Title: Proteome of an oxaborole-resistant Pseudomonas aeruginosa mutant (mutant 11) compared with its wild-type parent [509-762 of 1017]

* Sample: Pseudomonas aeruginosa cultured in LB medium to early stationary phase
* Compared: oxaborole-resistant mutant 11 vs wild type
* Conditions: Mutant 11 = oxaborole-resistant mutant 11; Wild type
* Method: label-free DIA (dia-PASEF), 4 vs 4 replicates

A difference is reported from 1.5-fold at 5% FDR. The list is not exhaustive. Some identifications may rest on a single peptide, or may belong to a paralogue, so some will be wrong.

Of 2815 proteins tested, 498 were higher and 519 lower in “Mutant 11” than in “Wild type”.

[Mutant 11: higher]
{"symbol": "nadA", "protein name": "Quinolinate synthase", "fold change": "1.9×"}
{"symbol": "accB", "protein name": "Biotin carboxyl carrier protein of acetyl-CoA carboxylase", "fold change": "1.9×"}
{"symbol": "rplL", "protein name": "Large ribosomal subunit protein bL12", "fold change": "1.9×"}
{"symbol": "PA1204", "protein name": "NAD(P)H-dependent FMN reductase PA1204", "fold change": "1.9×"}
{"symbol": "PA0117", "protein name": "Probable short chain dehydrogenase", "fold change": "1.9×"}
{"symbol": "PA3675", "protein name": "DUF4197 domain-containing protein", "fold change": "1.9×"}
{"symbol": "PA3094", "protein name": "Probable transcriptional regulator", "fold change": "1.9×"}
{"symbol": "PA3205", "protein name": "LTXXQ domain protein", "fold change": "1.9×"}
{"symbol": "xpt", "protein name": "Xanthine phosphoribosyltransferase", "fold change": "1.9×"}
{"symbol": "PA1944", "protein name": "ATP-grasp domain-containing protein", "fold change": "1.9×"}
{"symbol": "PA1626", "protein name": "Probable major facilitator superfamily (MFS) transporter", "fold change": "1.9×"}
{"symbol": "PA0741", "protein name": "NAD(P)-binding domain-containing protein", "fold change": "1.9×"}
{"symbol": "PA1296", "protein name": "Probable 2-hydroxyacid dehydrogenase", "fold change": "1.9×"}
{"symbol": "PA3047", "protein name": "Probable D-alanyl-D-alanine carboxypeptidase", "fold change": "1.9×"}
{"symbol": "ccoP2", "protein name": "Cbb3-type cytochrome c oxidase subunit", "fold change": "1.9×"}
{"symbol": "asd", "protein name": "Aspartate-semialdehyde dehydrogenase", "fold change": "1.9×"}
{"symbol": "pchF", "protein name": "Pyochelin synthetase PchF", "fold change": "1.9×"}
{"symbol": "pyrC'", "protein name": "Dihydroorotase-like protein", "fold change": "1.9×"}
{"symbol": "PA4718", "protein name": "Preprotein translocase subunit SecD", "fold change": "1.9×"}
{"symbol": "aspC", "protein name": "Aspartate aminotransferase", "fold change": "1.9×"}
{"symbol": "fpvR", "protein name": "FpvR", "fold change": "1.9×"}
{"symbol": "PA0045", "protein name": "Curli production assembly/transport component CsgG", "fold change": "1.9×"}
{"symbol": "gcd", "protein name": "Glucose dehydrogenase", "fold change": "1.9×"}
{"symbol": "gmk", "protein name": "Guanylate kinase", "fold change": "1.9×"}
{"symbol": "PA0622", "protein name": "Probable bacteriophage protein", "fold change": "1.9×"}
{"symbol": "xcpP", "protein name": "Type II secretion system protein N", "fold change": "1.9×"}
{"symbol": "rluC", "protein name": "Ribosomal large subunit pseudouridine synthase C", "fold change": "1.9×"}
{"symbol": "recX", "protein name": "Regulatory protein RecX", "fold change": "1.8×"}
{"symbol": "rpsD", "protein name": "Small ribosomal subunit protein uS4", "fold change": "1.8×"}
{"symbol": "crfX", "protein name": "CrfX protein", "fold change": "1.8×"}
{"symbol": "PA3836", "protein name": "ABC transporter substrate-binding protein", "fold change": "1.8×"}
{"symbol": "PA0534", "protein name": "FAD dependent oxidoreductase domain-containing protein", "fold change": "1.8×"}
{"symbol": "PA4188", "protein name": "Dihydrodipicolinate synthase family protein", "fold change": "1.8×"}
{"symbol": "priA", "protein name": "Primosomal protein N'", "fold change": "1.8×"}
{"symbol": "PA2123", "protein name": "Probable transcriptional regulator", "fold change": "1.8×"}
{"symbol": "PA1076", "protein name": "Acetyl-CoA carboxylase alpha subunit", "fold change": "1.8×"}
{"symbol": "gshB", "protein name": "Glutathione synthetase", "fold change": "1.8×"}
{"symbol": "PA4974", "protein name": "Probable outer membrane protein", "fold change": "1.8×"}
{"symbol": "PA2895", "protein name": "Anti-sigma factor SbrR", "fold change": "1.8×"}
{"symbol": "PA3122", "protein name": "Probable transcriptional regulator", "fold change": "1.8×"}
{"symbol": "mexE", "protein name": "Resistance-Nodulation-Cell Division (RND) multidrug efflux membrane fusion protein MexE", "fold change": "1.8×"}
{"symbol": "murF", "protein name": "UDP-N-acetylmuramoyl-tripeptide--D-alanyl-D-alanine ligase", "fold change": "1.8×"}
{"symbol": "PA3130", "protein name": "Acyl-CoA thioesterase", "fold change": "1.8×"}
{"symbol": "PA2982", "protein name": "Biopolymer transporter ExbD", "fold change": "1.8×"}
{"symbol": "speD", "protein name": "S-adenosylmethionine decarboxylase proenzyme", "fold change": "1.8×"}
{"symbol": "PA4831", "protein name": "Probable transcriptional regulator", "fold change": "1.8×"}
{"symbol": "PA0848", "protein name": "Alkyl hydroperoxide reductase C", "fold change": "1.8×"}
{"symbol": "cmk", "protein name": "Cytidylate kinase", "fold change": "1.8×"}
{"symbol": "rplW", "protein name": "Large ribosomal subunit protein uL23", "fold change": "1.8×"}
{"symbol": "PA3084", "protein name": "DUF2797 domain-containing protein", "fold change": "1.8×"}
{"symbol": "PA4461", "protein name": "Lipopolysaccharide export system ATP-binding protein LptB", "fold change": "1.8×"}
{"symbol": "PA3026", "protein name": "FAD-binding PCMH-type domain-containing protein", "fold change": "1.8×"}
{"symbol": "fabF1", "protein name": "3-oxoacyl-[acyl-carrier-protein] synthase 2", "fold change": "1.8×"}
{"symbol": "waaF", "protein name": "lipopolysaccharide heptosyltransferase II", "fold change": "1.8×"}
{"symbol": "psrA", "protein name": "Transcriptional regulator PsrA", "fold change": "1.8×"}
{"symbol": "PA3886", "protein name": "TIGR01459 family HAD-type hydrolase", "fold change": "1.8×"}
{"symbol": "rpsR", "protein name": "Small ribosomal subunit protein bS18", "fold change": "1.8×"}
{"symbol": "PA4907", "protein name": "Probable short-chain dehydrogenase", "fold change": "1.8×"}
{"symbol": "pyrG", "protein name": "CTP synthase", "fold change": "1.7×"}
{"symbol": "PA0537", "protein name": "LemA family protein", "fold change": "1.7×"}
{"symbol": "ilvH", "protein name": "Acetolactate synthase small subunit", "fold change": "1.7×"}
{"symbol": "PA1205", "protein name": "Putative quercetin 2,3-dioxygenase PA1205", "fold change": "1.7×"}
{"symbol": "wbpY", "protein name": "Glycosyltransferase WbpY", "fold change": "1.7×"}
{"symbol": "PA5523", "protein name": "Glutamate-1-semialdehyde 2,1-aminomutase", "fold change": "1.7×"}
{"symbol": "PA4717", "protein name": "Neutral zinc metallopeptidase", "fold change": "1.7×"}
{"symbol": "prmB", "protein name": "Ribosomal protein uL3 glutamine methyltransferase", "fold change": "1.7×"}
{"symbol": "fruA", "protein name": "protein-N(pi)-phosphohistidine--D-fructose phosphotransferase", "fold change": "1.7×"}
{"symbol": "def", "protein name": "Peptide deformylase", "fold change": "1.7×"}
{"symbol": "piuC", "protein name": "PKHD-type hydroxylase PiuC", "fold change": "1.7×"}
{"symbol": "gap", "protein name": "Glyceraldehyde-3-phosphate dehydrogenase", "fold change": "1.7×"}
{"symbol": "PA3533", "protein name": "Glutaredoxin", "fold change": "1.7×"}
{"symbol": "PA0167", "protein name": "Probable transcriptional regulator", "fold change": "1.7×"}
{"symbol": "PA4632", "protein name": "Peptidase M48 domain-containing protein", "fold change": "1.7×"}
{"symbol": "grpE", "protein name": "Protein GrpE", "fold change": "1.7×"}
{"symbol": "PA1825", "protein name": "Transmembrane protein", "fold change": "1.7×"}
{"symbol": "pilN", "protein name": "Type IV pilus inner membrane component PilN", "fold change": "1.7×"}
{"symbol": "rpmH", "protein name": "Large ribosomal subunit protein bL34", "fold change": "1.7×"}
{"symbol": "PA4395", "protein name": "Cyclic di-GMP-binding protein PA4395", "fold change": "1.7×"}
{"symbol": "mrcB", "protein name": "Penicillin-binding protein 1B", "fold change": "1.7×"}
{"symbol": "nusG", "protein name": "Transcription termination/antitermination protein NusG", "fold change": "1.7×"}
{"symbol": "psd", "protein name": "Phosphatidylserine decarboxylase proenzyme", "fold change": "1.7×"}
{"symbol": "PA5362", "protein name": "HlyC/CorC family transporter", "fold change": "1.7×"}
{"symbol": "PA0356", "protein name": "HDOD domain-containing protein", "fold change": "1.7×"}
{"symbol": "metXS", "protein name": "Homoserine O-succinyltransferase", "fold change": "1.7×"}
{"symbol": "PA4154", "protein name": "SH3b domain-containing protein", "fold change": "1.7×"}
{"symbol": "metR", "protein name": "HTH-type transcriptional regulator MetR", "fold change": "1.7×"}
{"symbol": "ratA", "protein name": "Ribosome association toxin RatA", "fold change": "1.7×"}
{"symbol": "PA2877", "protein name": "Probable transcriptional regulator", "fold change": "1.7×"}
{"symbol": "rnhB", "protein name": "Ribonuclease HII", "fold change": "1.7×"}
{"symbol": "mtgA", "protein name": "Biosynthetic peptidoglycan transglycosylase", "fold change": "1.7×"}
{"symbol": "PA5364", "protein name": "Probable two-component response regulator", "fold change": "1.7×"}
{"symbol": "PA0277", "protein name": "Peptidase M48 domain-containing protein", "fold change": "1.7×"}
{"symbol": "moeA2", "protein name": "Molybdopterin molybdenumtransferase", "fold change": "1.7×"}
{"symbol": "braG", "protein name": "High-affinity branched-chain amino acid transport ATP-binding protein BraG", "fold change": "1.7×"}
{"symbol": "PA1280", "protein name": "Histidine phosphatase family protein", "fold change": "1.7×"}
{"symbol": "PA0446", "protein name": "CoA transferase", "fold change": "1.7×"}
{"symbol": "PA4372", "protein name": "Imelysin-like domain-containing protein", "fold change": "1.7×"}
{"symbol": "mutL", "protein name": "DNA mismatch repair protein MutL", "fold change": "1.7×"}
{"symbol": "PA3206", "protein name": "histidine kinase", "fold change": "1.7×"}
{"symbol": "kynB", "protein name": "Kynurenine formamidase", "fold change": "1.7×"}
{"symbol": "PA2601", "protein name": "Probable transcriptional regulator", "fold change": "1.7×"}
{"symbol": "PA0851", "protein name": "Tryptophan synthase beta chain-like PALP domain-containing protein", "fold change": "1.7×"}
{"symbol": "PA4872", "protein name": "Oxaloacetate decarboxylase", "fold change": "1.7×"}
{"symbol": "sseA", "protein name": "Probable 3-mercaptopyruvate sulfurtransferase", "fold change": "1.7×"}
{"symbol": "PA4010", "protein name": "Putative 3-methyladenine DNA glycosylase", "fold change": "1.7×"}
{"symbol": "rplB", "protein name": "Large ribosomal subunit protein uL2", "fold change": "1.7×"}
{"symbol": "arcA", "protein name": "Arginine deiminase", "fold change": "1.7×"}
{"symbol": "PA3717", "protein name": "Peptidyl-prolyl cis-trans isomerase", "fold change": "1.7×"}
{"symbol": "ccmF", "protein name": "Cytochrome c-type biogenesis protein CcmF", "fold change": "1.7×"}
{"symbol": "PA0400", "protein name": "Probable cystathionine gamma-lyase", "fold change": "1.7×"}
{"symbol": "fklB", "protein name": "Peptidyl-prolyl cis-trans isomerase", "fold change": "1.7×"}
{"symbol": "selB", "protein name": "Selenocysteine-specific elongation factor", "fold change": "1.7×"}
{"symbol": "PA5519", "protein name": "HotDog ACOT-type domain-containing protein", "fold change": "1.7×"}
{"symbol": "ftsI", "protein name": "Peptidoglycan D,D-transpeptidase FtsI", "fold change": "1.7×"}
{"symbol": "amiB", "protein name": "ATP-dependent protease ATP-binding subunit-like protein AmiB", "fold change": "1.6×"}
{"symbol": "PA0181", "protein name": "Probable transcriptional regulator", "fold change": "1.6×"}
{"symbol": "PA3602", "protein name": "Glutamate synthase domain-containing protein", "fold change": "1.6×"}
{"symbol": "rpsG", "protein name": "Small ribosomal subunit protein uS7", "fold change": "1.6×"}
{"symbol": "greA", "protein name": "Transcription elongation factor GreA", "fold change": "1.6×"}
{"symbol": "PA5232", "protein name": "Membrane fusion protein biotin-lipoyl like domain-containing protein", "fold change": "1.6×"}
{"symbol": "lpxA", "protein name": "Acyl-[acyl-carrier-protein]--UDP-N-acetylglucosamine O-acyltransferase", "fold change": "1.6×"}
{"symbol": "rpsI", "protein name": "Small ribosomal subunit protein uS9", "fold change": "1.6×"}
{"symbol": "dbpA", "protein name": "RNA helicase DbpA", "fold change": "1.6×"}
{"symbol": "PA3896", "protein name": "Probable 2-hydroxyacid dehydrogenase", "fold change": "1.6×"}
{"symbol": "ackA", "protein name": "Acetate kinase", "fold change": "1.6×"}
{"symbol": "metN2", "protein name": "Methionine import ATP-binding protein MetN 2", "fold change": "1.6×"}
{"symbol": "mutM", "protein name": "Formamidopyrimidine-DNA glycosylase", "fold change": "1.6×"}

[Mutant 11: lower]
{"gene": "dnaB", "protein name": "Replicative DNA helicase", "fold change": "2.2×"}
{"gene": "PA1089", "protein name": "phosphoserine phosphatase", "fold change": "2.2×"}
{"gene": "PA4916", "protein name": "Nudix hydrolase domain-containing protein", "fold change": "2.2×"}
{"gene": "PA3924", "protein name": "Probable medium-chain acyl-CoA ligase", "fold change": "2.2×"}
{"gene": "brlR", "protein name": "Transcriptional regulator BrlR", "fold change": "2.2×"}
{"gene": "cysD", "protein name": "Sulfate adenylyltransferase subunit 2", "fold change": "2.2×"}
{"gene": "PA4223", "protein name": "Probable ATP-binding component of ABC transporter", "fold change": "2.2×"}
{"gene": "PA4785", "protein name": "Probable acyl-CoA thiolase", "fold change": "2.2×"}
{"gene": "PA0078", "protein name": "OmpA-like domain-containing protein", "fold change": "2.2×"}
{"gene": "PA2108", "protein name": "Probable decarboxylase", "fold change": "2.2×"}
{"gene": "gloA", "protein name": "Lactoylglutathione lyase", "fold change": "2.2×"}
{"gene": "PA0601", "protein name": "Probable two-component response regulator", "fold change": "2.2×"}
{"gene": "PA5299", "protein name": "Acetyl-CoA hydrolase/transferase C-terminal domain-containing protein", "fold change": "2.2×"}
{"gene": "PA1287", "protein name": "Glutathione peroxidase", "fold change": "2.2×"}
{"gene": "PA1745", "protein name": "Lipoprotein", "fold change": "2.2×"}
{"gene": "metK", "protein name": "S-adenosylmethionine synthase", "fold change": "2.2×"}
{"gene": "oprH", "protein name": "PhoP/Q and low Mg2+ inducible outer membrane protein H1", "fold change": "2.2×"}
{"gene": "PA1075", "protein name": "DUF2288 domain-containing protein", "fold change": "2.2×"}
{"gene": "PA2162", "protein name": "Probable glycosyl hydrolase", "fold change": "2.2×"}
{"gene": "PA1870", "protein name": "Phosphotransferase system, HPr-related protein", "fold change": "2.2×"}
{"gene": "ldh", "protein name": "Leucine dehydrogenase", "fold change": "2.2×"}
{"gene": "cpg2", "protein name": "Carboxypeptidase G2", "fold change": "2.2×"}
{"gene": "PA3119", "protein name": "Methyltransferase type 11 domain-containing protein", "fold change": "2.2×"}
{"gene": "phoR", "protein name": "Phosphate regulon sensor protein PhoR", "fold change": "2.2×"}
{"gene": "PA0704", "protein name": "Probable amidase", "fold change": "2.2×"}
{"gene": "liuE", "protein name": "3-hydroxy-3-isohexenylglutaryl-CoA/hydroxy-methylglutaryl-CoA lyase", "fold change": "2.2×"}
{"gene": "pqsB", "protein name": "2-heptyl-4(1H)-quinolone synthase subunit PqsB", "fold change": "2.1×"}
{"gene": "phaD", "protein name": "Poly(3-hydroxyalkanoic acid) depolymerase", "fold change": "2.1×"}
{"gene": "PA4436", "protein name": "Probable transcriptional regulator", "fold change": "2.1×"}
{"gene": "PA2927", "protein name": "Alpha/beta hydrolase", "fold change": "2.1×"}
{"gene": "PA0388", "protein name": "DUF4426 domain-containing protein", "fold change": "2.1×"}
{"gene": "PA0862", "protein name": "TenA family transcriptional regulator", "fold change": "2.1×"}
{"gene": "PA0236", "protein name": "Probable transcriptional regulator", "fold change": "2.1×"}
{"gene": "murB", "protein name": "UDP-N-acetylenolpyruvoylglucosamine reductase", "fold change": "2.1×"}
{"gene": "PA1830", "protein name": "SCP2 domain-containing protein", "fold change": "2.1×"}
{"gene": "PA4278", "protein name": "SPOR domain-containing protein", "fold change": "2.1×"}
{"gene": "ubiJ", "protein name": "Ubiquinone biosynthesis accessory factor UbiJ", "fold change": "2.1×"}
{"gene": "PA3762", "protein name": "NGG1p interacting factor NIF3", "fold change": "2.1×"}
{"gene": "PA3123", "protein name": "RidA family protein", "fold change": "2.1×"}
{"gene": "PA5087", "protein name": "Sel1 repeat family protein", "fold change": "2.1×"}
{"gene": "fliM", "protein name": "Flagellar motor switch protein FliM", "fold change": "2.1×"}
{"gene": "tatB", "protein name": "Sec-independent protein translocase protein TatB", "fold change": "2.1×"}
{"gene": "PA4130", "protein name": "Probable sulfite or nitrite reductase", "fold change": "2.1×"}
{"gene": "flgE", "protein name": "Flagellar hook protein FlgE", "fold change": "2.1×"}
{"gene": "PA0820", "protein name": "HNH domain-containing protein", "fold change": "2.1×"}
{"gene": "PA3920", "protein name": "Probable metal transporting P-type ATPase", "fold change": "2.1×"}
{"gene": "PA4112", "protein name": "histidine kinase", "fold change": "2×"}
{"gene": "eco", "protein name": "Ecotin", "fold change": "2×"}
{"gene": "PA1880", "protein name": "Probable oxidoreductase", "fold change": "2×"}
{"gene": "PA5210", "protein name": "Probable secretion pathway ATPase", "fold change": "2×"}
{"gene": "aprF", "protein name": "Alkaline protease secretion protein AprF", "fold change": "2×"}
{"gene": "PA1116", "protein name": "S1 motif domain-containing protein", "fold change": "2×"}
{"gene": "PA3289", "protein name": "3-isopropylmalate dehydratase", "fold change": "2×"}
{"gene": "tssC1", "protein name": "Type VI secretion system sheath protein TssC1", "fold change": "2×"}
{"gene": "fabH", "protein name": "Beta-ketoacyl-[acyl-carrier-protein] synthase III", "fold change": "2×"}
{"gene": "PA3045", "protein name": "Probable two-component response regulator", "fold change": "2×"}
{"gene": "PA1772", "protein name": "Putative 4-hydroxy-4-methyl-2-oxoglutarate aldolase", "fold change": "2×"}
{"gene": "PA5004", "protein name": "Probable glycosyl transferase", "fold change": "2×"}
{"gene": "rbfA", "protein name": "Ribosome-binding factor A", "fold change": "2×"}
{"gene": "pqsA", "protein name": "Anthranilate--CoA ligase", "fold change": "2×"}
{"gene": "azu", "protein name": "Azurin", "fold change": "2×"}
{"gene": "PA4496", "protein name": "Probable binding protein component of ABC transporter", "fold change": "2×"}
{"gene": "betC", "protein name": "Choline sulfatase", "fold change": "2×"}
{"gene": "bolA", "protein name": "Morphogene protein BolA", "fold change": "2×"}
{"gene": "PA4453", "protein name": "Toluene tolerance protein", "fold change": "2×"}
{"gene": "prtR", "protein name": "HTH-type transcriptional regulator PrtR", "fold change": "2×"}
{"gene": "PA2534", "protein name": "Probable transcriptional regulator", "fold change": "2×"}
{"gene": "PA5396", "protein name": "Membrane dipeptidase", "fold change": "2×"}
{"gene": "PA1157", "protein name": "Probable two-component response regulator", "fold change": "2×"}
{"gene": "hemH", "protein name": "Ferrochelatase", "fold change": "2×"}
{"gene": "PA1123", "protein name": "PA1123-like domain-containing protein", "fold change": "2×"}
{"gene": "nirQ", "protein name": "Denitrification regulatory protein NirQ", "fold change": "2×"}
{"gene": "PA0423", "protein name": "UPF0312 protein PA0423", "fold change": "2×"}
{"gene": "PA1860", "protein name": "Class I SAM-dependent methyltransferase", "fold change": "2×"}
{"gene": "PA2920", "protein name": "Probable chemotaxis transducer", "fold change": "2×"}
{"gene": "PA4431", "protein name": "Ubiquinol-cytochrome c reductase iron-sulfur subunit", "fold change": "1.9×"}
{"gene": "PA0462", "protein name": "Putative ATP-dependent zinc protease domain-containing protein", "fold change": "1.9×"}
{"gene": "PA0926", "protein name": "Uncharacterized protein", "fold change": "1.9×"}
{"gene": "PA2160", "protein name": "Probable glycosyl hydrolase", "fold change": "1.9×"}
{"gene": "rpoS", "protein name": "RNA polymerase sigma factor RpoS", "fold change": "1.9×"}
{"gene": "PA0940", "protein name": "DUF2024 family protein", "fold change": "1.9×"}
{"gene": "lpxO1", "protein name": "Lipopolysaccharide biosynthetic protein LpxO1", "fold change": "1.9×"}
{"gene": "PA1335", "protein name": "Probable two-component response regulator", "fold change": "1.9×"}
{"gene": "pcpS", "protein name": "Enterobactin synthase component D", "fold change": "1.9×"}
{"gene": "fdhE", "protein name": "Protein FdhE homolog", "fold change": "1.9×"}
{"gene": "pfpI", "protein name": "Protease PfpI", "fold change": "1.9×"}
{"gene": "PA2553", "protein name": "Probable acyl-CoA thiolase", "fold change": "1.9×"}
{"gene": "PA1941", "protein name": "Cytochrome c domain-containing protein", "fold change": "1.9×"}
{"gene": "kefB", "protein name": "Glutathione-regulated potassium-efflux system protein KefB", "fold change": "1.9×"}
{"gene": "PA2793", "protein name": "Lipoprotein", "fold change": "1.9×"}
{"gene": "ppiC2", "protein name": "Peptidyl-prolyl cis-trans isomerase C", "fold change": "1.9×"}
{"gene": "dhcB", "protein name": "3-oxoadipate CoA-transferase", "fold change": "1.9×"}
{"gene": "clpV1", "protein name": "AAA+ ATPase ClpV1", "fold change": "1.9×"}
{"gene": "PA1627", "protein name": "Pyruvate dehydrogenase complex repressor", "fold change": "1.9×"}
{"gene": "PA3022", "protein name": "MOSC domain-containing protein", "fold change": "1.9×"}
{"gene": "PA2084", "protein name": "asparagine synthase (glutamine-hydrolyzing)", "fold change": "1.9×"}
{"gene": "sdhE", "protein name": "FAD assembly factor SdhE", "fold change": "1.9×"}
{"gene": "PA2815", "protein name": "Acyl-coenzyme A dehydrogenase", "fold change": "1.9×"}
{"gene": "PA2798", "protein name": "Probable two-component response regulator", "fold change": "1.9×"}
{"gene": "PA2607", "protein name": "Sulfurtransferase complex subunit TusB", "fold change": "1.9×"}
{"gene": "PA0384", "protein name": "Uncharacterized protein", "fold change": "1.9×"}
{"gene": "mcpN", "protein name": "Methyl-accepting chemotaxis protein McpN", "fold change": "1.9×"}
{"gene": "PA5545", "protein name": "C4-dicarboxylate ABC transporter", "fold change": "1.9×"}
{"gene": "pcaC", "protein name": "Gamma-carboxymuconolactone decarboxylase", "fold change": "1.9×"}
{"gene": "PA2800", "protein name": "VacJ family lipoprotein", "fold change": "1.9×"}
{"gene": "tssK1", "protein name": "Type VI secretion system baseplate component TssK1", "fold change": "1.9×"}
{"gene": "cpoB", "protein name": "Cell division coordinator CpoB", "fold change": "1.9×"}
{"gene": "liuA", "protein name": "Isovaleryl-CoA dehydrogenase, mitochondrial", "fold change": "1.9×"}
{"gene": "PA3335", "protein name": "Class I SAM-dependent methyltransferase", "fold change": "1.9×"}
{"gene": "PA1359", "protein name": "Probable transcriptional regulator", "fold change": "1.9×"}
{"gene": "PA3488", "protein name": "Tle cognate immunity protein 4 C-terminal domain-containing protein", "fold change": "1.9×"}
{"gene": "PA2173", "protein name": "DUF2892 domain-containing protein", "fold change": "1.8×"}
{"gene": "PA1828", "protein name": "Probable short-chain dehydrogenase", "fold change": "1.8×"}
{"gene": "cds1", "protein name": "L-cysteine desulfhydrase Cds1", "fold change": "1.8×"}
{"gene": "PA0575", "protein name": "Bifunctional diguanylate cyclase/phosphodiesterase", "fold change": "1.8×"}
{"gene": "PA3004", "protein name": "S-methyl-5'-thioinosine phosphorylase", "fold change": "1.8×"}
{"gene": "phaC1", "protein name": "Poly(3-hydroxyalkanoic acid) synthase 1", "fold change": "1.8×"}
{"gene": "pqsE", "protein name": "2-aminobenzoylacetyl-CoA thioesterase", "fold change": "1.8×"}
{"gene": "PA5281", "protein name": "Probable hydrolase", "fold change": "1.8×"}
{"gene": "PA1644", "protein name": "Flavin reductase like domain-containing protein", "fold change": "1.8×"}
{"gene": "PA4842", "protein name": "DUF2333 family protein", "fold change": "1.8×"}
{"gene": "PA1790", "protein name": "tRNA-(Ms[2]io[6]A)-hydroxylase", "fold change": "1.8×"}
{"gene": "PA1465", "protein name": "DUF2802 domain-containing protein", "fold change": "1.8×"}
{"gene": "atuR", "protein name": "Repressor of atu genes", "fold change": "1.8×"}
{"gene": "calB", "protein name": "Probable coniferyl aldehyde dehydrogenase", "fold change": "1.8×"}
{"gene": "hisS", "protein name": "Histidine--tRNA ligase", "fold change": "1.8×"}
{"gene": "PA5196", "protein name": "Putative ATP-dependent zinc protease domain-containing protein", "fold change": "1.8×"}